## Oryza sativa Kinesin-like protein KIN-14L (KIN14L) [B9FS74]

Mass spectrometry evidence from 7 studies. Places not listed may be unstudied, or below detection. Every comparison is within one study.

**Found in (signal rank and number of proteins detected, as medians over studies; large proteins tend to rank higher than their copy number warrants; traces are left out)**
* leaf | #1100 of 6200 (5 studies, 330 to 4000)
* shoot (Oryza sativa with Rhizoctonia solani) | #1100 of 4300 (1 study)
* shoot | #1100 of 4300 (1 study)
* leaf (Oryza sativa with Magnaporthe oryzae) | #1600 of 2300 (1 study)
* seed | #3100 of 6000 (1 study)

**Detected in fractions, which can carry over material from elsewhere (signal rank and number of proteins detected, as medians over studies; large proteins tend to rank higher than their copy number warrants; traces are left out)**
* leaf sheath, plasma membrane | #78 of 1900 (1 study)
* leaf, plasma membrane | #180 of 2000 (1 study)
* shoot, extracellular vesicles (Oryza sativa with Rhizoctonia solani) | #470 of 3300 (1 study)
* shoot, extracellular vesicles | #510 of 3900 (1 study)